Rattus norvegicus AC114845.1 (UDP-glucuronosyltransferase) [F1M3E3]

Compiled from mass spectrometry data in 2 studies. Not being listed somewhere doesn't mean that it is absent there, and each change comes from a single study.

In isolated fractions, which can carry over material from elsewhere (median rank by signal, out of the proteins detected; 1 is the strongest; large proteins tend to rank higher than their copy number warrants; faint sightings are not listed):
* liver, microsomes  no. 180 of 5400 (1 study)

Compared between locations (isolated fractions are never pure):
* brain vs liver — Rattus norvegicus — quantified only in liver (n=3)
* kidney vs liver — Rattus norvegicus — quantified only in liver (n=3)
* testis vs liver — Rattus norvegicus — quantified only in liver (n=3)